## SUCLG1 (Succinate--CoA ligase) in Chlorocebus sabaeus [A0A0D9RTM8]

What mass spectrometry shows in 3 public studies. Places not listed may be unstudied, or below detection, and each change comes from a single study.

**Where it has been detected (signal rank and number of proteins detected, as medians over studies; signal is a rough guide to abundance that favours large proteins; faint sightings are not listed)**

  COS-7 cells | #950 of 7900 (1 study)
  Vero E6 cells (Chlorocebus sabaeus with Severe acute respiratory syndrome coronavirus 2) | #1200 of 5300 (2 studies, 630 to 1700)
  Vero E6 cells | #1700 of 6100 (1 study)